**Rattus norvegicus Pick1 (PRKCA-binding protein)**

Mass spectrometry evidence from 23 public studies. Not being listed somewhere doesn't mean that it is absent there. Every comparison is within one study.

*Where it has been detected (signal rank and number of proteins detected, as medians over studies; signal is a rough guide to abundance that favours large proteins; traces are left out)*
* INS-1 832/13 cells; no. 910 of 3200 (1 study)
* INS-1E cells; no. 1800 of 10000 (1 study)
* prostate; no. 1500 of 3900 (1 study)
* INS-1 cells; no. 1900 of 5000 (1 study)
* lateral septum; no. 1700 of 3800 (1 study)
* submandibular gland; no. 2000 of 4700 (1 study)
* cultured neuronal cells; no. 2400 of 6300 (1 study)
* neurointermediate lobe of pituitary; no. 2700 of 7400 (2 studies, 2100 to 3200)
* frontal cortex; no. 2400 of 5800 (2 studies, 2100 to 2700)
* medial prefrontal cortex; no. 2300 of 4500 (1 study)
* hippocampus; no. 2700 of 6400 (4 studies, 2200 to 3100)
* spinal cord; no. 2700 of 6200 (3 studies, 2300 to 3900)
* PC12 cells; no. 2200 of 3900 (1 study)
* left atrium; no. 3200 of 5600 (1 study)
* right atrium; no. 3300 of 5700 (1 study)
* cortical neurons; no. 3000 of 4700 (1 study)

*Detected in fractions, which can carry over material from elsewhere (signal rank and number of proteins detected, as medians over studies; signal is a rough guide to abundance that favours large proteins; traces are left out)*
* brain, synaptic vesicles; no. 190 of 3200 (1 study)
* INS-1E cells, cytoplasm; no. 1300 of 6800 (1 study)

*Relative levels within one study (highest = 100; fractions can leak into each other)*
* fractions of INS-1E cells: cytoplasm 100, whole 54, nucleus 23, membranes 19

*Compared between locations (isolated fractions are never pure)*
* Rattus norvegicus brain | synaptic vesicle fraction vs synaptosome fraction | 5.1-fold higher (n=3)
* Rattus norvegicus INS-1E cells | membrane fraction vs total lysate | 3.4-fold lower (n=3)
* Rattus norvegicus INS-1E cells | nucleus vs total lysate | 2.5-fold lower (n=3)
* heart tissue of rats | left atrium vs left ventricle | quantified only in left atrium (n=3)
* heart tissue of rats | right atrium vs right ventricle | 5-fold higher (n=3)